Drosophila melanogaster l(1)G0289, LD40707p

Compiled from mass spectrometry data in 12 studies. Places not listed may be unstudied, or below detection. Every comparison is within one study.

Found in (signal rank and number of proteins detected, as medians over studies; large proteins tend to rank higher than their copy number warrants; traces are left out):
embryo: no. 550 of 1600 (1 study)
prepupa: no. 1200 of 6900 (1 study)
S2R+ cells: no. 1300 of 4200 (1 study)
whole body: no. 1700 of 4900 (2 studies, 1600 to 1900)
larva: no. 1900 of 5100 (2 studies, 810 to 2900)
head: no. 2100 of 5300 (3 studies, 1300 to 2600)

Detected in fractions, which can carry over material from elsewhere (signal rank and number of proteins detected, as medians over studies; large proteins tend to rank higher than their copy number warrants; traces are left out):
S2 cells, lipid droplets: no. 470 of 4100 (1 study)

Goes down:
POLγ exonuclease-deficient mtDNA mutator vs tamas wild-type control, in fat body of third instar Drosophila melanogaster larvae: 2.2-fold (n=4)
P. entomophila infection (16 h) vs uninfected, in dissected guts of adult male Drosophila melanogaster: 1.5-fold (n=5)
salm knockdown vs wild type, in indirect flight muscles of adult Drosophila melanogaster: 1.6-fold (n=2)

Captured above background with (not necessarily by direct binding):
Golgi Mgat2-TurboID vs lacZ without TurboID, in NeutrAvidin pull-downs of biotinylated proteins from fat body of non-ablated Drosophila melanogaster larvae, sampled at the 0 h time point: quantified only in Golgi Mgat2-TurboID (n=3)
Golgi Mgat2-TurboID vs lacZ without TurboID, in NeutrAvidin pull-downs of biotinylated proteins from fat body of non-ablated Drosophila melanogaster larvae, sampled at the 6 h time point: 3.7-fold (n=3)

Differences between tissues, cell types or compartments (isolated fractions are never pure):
jump muscle vs flight muscle, in Drosophila melanogaster: 1.7-fold lower (n=2)